== PDIA2, protein disulfide isomerase family A, member 2, Sus scrofa [ENSSSCP00000008522] ==

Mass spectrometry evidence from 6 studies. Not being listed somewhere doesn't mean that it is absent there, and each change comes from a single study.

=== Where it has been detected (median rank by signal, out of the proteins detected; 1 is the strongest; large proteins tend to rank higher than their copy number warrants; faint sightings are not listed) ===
* pancreas	no. 40 of 6500 (2 studies, 11 to 70)
* left ventricle	no. 1300 of 5000 (1 study)
* right ventricle	no. 1700 of 5000 (1 study)
* heart left ventricle	no. 1600 of 3500 (1 study)
* stomach fundus	no. 1300 of 2400 (1 study)

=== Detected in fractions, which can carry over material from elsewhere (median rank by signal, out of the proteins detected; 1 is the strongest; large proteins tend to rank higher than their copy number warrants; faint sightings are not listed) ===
* gastric parietal cells, stimulation-associated vesicles	no. 230 of 2400 (1 study)
* gastric parietal cells, tubulovesicles	no. 280 of 2400 (1 study)

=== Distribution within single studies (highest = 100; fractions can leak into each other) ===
* left ventricle 100, right ventricle 74, right atrium 9, left atrium 6

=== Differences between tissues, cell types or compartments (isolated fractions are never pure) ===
* heart tissue biopsies of pigs | left atrium vs left ventricle | 16× lower (n=3)
* heart tissue biopsies of pigs | right atrium vs right ventricle | 8.2× lower (n=3)